**Ephb6, Ephrin type-B receptor 6 in Mus musculus**

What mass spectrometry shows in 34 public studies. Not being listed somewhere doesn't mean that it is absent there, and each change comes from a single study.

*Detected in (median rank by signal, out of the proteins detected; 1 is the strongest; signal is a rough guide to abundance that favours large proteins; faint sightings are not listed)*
femur: #470 of 6200 (1 study)
pelvis: #490 of 6100 (1 study)
forearm bone: #600 of 6400 (1 study)
cancer-associated fibroblasts: #870 of 5500 (1 study)
calvaria: #980 of 4600 (1 study)
cerebrospinal fluid: #830 of 1900 (4 studies, 450 to 1200)
subcutaneous adipose tissue: #3000 of 8700 (1 study)
visceral adipose tissue: #3000 of 8700 (1 study)
brain: #2800 of 6800 (10 studies, middle half 1000 to 4600)
thalamus: #3600 of 8800 (1 study)
cerebral cortex: #3100 of 6500 (4 studies, 780 to 3600)
striatum: #3600 of 8300 (2 studies, 2500 to 4700)
podocytes: #3600 of 7400 (1 study)
sciatic nerve: #3500 of 6800 (2 studies, 2700 to 4200)
prefrontal cortex: #3800 of 6200 (3 studies, 3400 to 4200)
dorsal root ganglion: #4900 of 8800 (2 studies, 3800 to 6000)
primary neurons: #5600 of 9200 (1 study)

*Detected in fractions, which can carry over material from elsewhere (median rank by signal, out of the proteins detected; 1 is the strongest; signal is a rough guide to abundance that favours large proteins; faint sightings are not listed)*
reprogrammed hepatocytes, culture medium: #180 of 1700 (1 study)

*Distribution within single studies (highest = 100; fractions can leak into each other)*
dorsal spinal cord 100, dorsal root ganglion 11, sciatic nerve 7, paw skin 6

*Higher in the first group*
kidney of C57BL/6J mice; 4 weeks vs 1 week of age: 4.3-fold (n=10)
epididymal spermatozoa of adult C57BL/6J mice; Tekt5 knockout vs wild type: 2.6-fold (n=3)
spleen of C57BL/6J mice; 4 weeks vs 1 week of age: 2.7-fold (n=10)

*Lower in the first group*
liver tissue of adult male C57BL/6N mice on a high-fat diet; IMT vs vehicle, both on a high-fat diet: 1.7-fold (n=3)

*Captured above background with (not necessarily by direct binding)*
biotinylated proteins captured from hippocampal CA1 pyramidal neurons of mice; PSD95 intrabody-TurboID vs control TurboID, AppNL-G-F mice, 1 month: 2.4-fold (n=4)
biotinylated proteins captured from hippocampal CA1 of mice; PSD95-TurboID in stratum oriens vs control TurboID: 2.9-fold (n=4)
biotinylated proteins captured from hippocampal CA1 of mice; PSD95-TurboID in stratum radiatum vs control TurboID: 3.2-fold (n=4)

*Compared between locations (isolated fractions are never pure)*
Mus musculus; dorsal spinal cord vs dorsal root ganglia: 9.3-fold higher (n=6)
Mus musculus; kidney vs brain: 4-fold lower (n=2)
Mus musculus; liver vs brain: 3.2-fold lower (n=2)

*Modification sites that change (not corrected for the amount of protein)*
Y662 phosphotyrosine (O08644): mouse NMuMG mammary epithelial cells stably expressing the indicated construct; Fgfr2 lacking exon 18 vs full-length Fgfr2: 1.7-fold lower (n=3)